== PTGR1 (Prostaglandin reductase 1) in Canis lupus ==

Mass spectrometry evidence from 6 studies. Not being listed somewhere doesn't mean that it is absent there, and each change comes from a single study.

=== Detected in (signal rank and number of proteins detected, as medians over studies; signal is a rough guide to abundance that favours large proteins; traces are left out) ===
* SI-6 cells (Canis lupus familiaris with Influenza A virus) — rank 68 of 1300 (1 study)
* MDCK cells (Canis lupus familiaris with Influenza A virus) — rank 75 of 1300 (1 study)
* endothelial colony-forming cells — rank 190 of 7200 (1 study)
* mammary tumor — rank 410 of 2000 (1 study)

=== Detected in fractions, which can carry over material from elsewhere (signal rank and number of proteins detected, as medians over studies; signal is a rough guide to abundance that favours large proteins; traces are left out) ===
* adipose-derived mesenchymal stem cells, culture medium — rank 130 of 580 (2 studies, 91 to 170)
* ileum, mucus — rank 400 of 3100 (1 study)
* distal colon, mucus — rank 430 of 3600 (1 study)
* jejunum, mucus — rank 440 of 3500 (1 study)
* proximal colon, mucus — rank 470 of 3200 (1 study)
* duodenum, mucus — rank 480 of 3300 (1 study)
* cecum, mucus — rank 440 of 2700 (1 study)